**Trypanosoma cruzi TCDM_01587 (MYND-type domain-containing protein) [V5BYK6]**

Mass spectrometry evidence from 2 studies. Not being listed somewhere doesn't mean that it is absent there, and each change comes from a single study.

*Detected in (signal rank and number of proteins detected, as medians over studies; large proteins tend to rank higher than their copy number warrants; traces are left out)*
- cultured cells | #1600 of 3400 (2 studies, 1200 to 2000)

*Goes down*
- metacyclic trypomastigotes vs epimastigotes [Trypanosoma cruzi Sylvio X10 metacyclic trypomastigotes purified from culture vs Trypanosoma cruzi Sylvio X10 epimastigotes from axenic culture]: 1.4x (n=4)
- amastigotes vs epimastigotes [Trypanosoma cruzi Sylvio X10 amastigotes purified from infected H9-C2 cardiomyocyte cultures vs Trypanosoma cruzi Sylvio X10 epimastigotes from axenic culture]: 2.1x (n=4)
- cell-derived trypomastigotes vs epimastigotes [Trypanosoma cruzi Sylvio X10 cell culture-derived trypomastigotes from infected H9-C2 cardiomyocyte cultures vs Trypanosoma cruzi Sylvio X10 epimastigotes from axenic culture]: 1.4x (n=4)